SM 41:4;O3

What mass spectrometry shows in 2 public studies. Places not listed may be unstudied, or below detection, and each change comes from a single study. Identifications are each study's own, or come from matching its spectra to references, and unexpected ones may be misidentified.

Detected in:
  whole body (Haemonchus contortus) [1 study]
  mPDAC1 cells (Mus musculus) [1 study]
  pancreatic cancer cells (Mus musculus) [1 study]

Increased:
  KrasG12D; Trp53-null mouse pancreatic ductal adenocarcinoma cells (mPDAC1) cultured in RPMI-1640; lipid-depleted vs lipid-replete serum, in RPMI: 1.8-fold (n=3)

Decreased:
  KrasG12D; Trp53-null mouse pancreatic ductal adenocarcinoma cells (mPDAC1) cultured in TIFM supplemented with 1.149 mM arginine vs KrasG12D; Trp53-null mouse pancreatic ductal adenocarcinoma cells (mPDAC1) cultured in TIFM; arginine supplementation (1.149 mM) vs none, in TIFM with lipid-replete serum: 1.7-fold (n=3)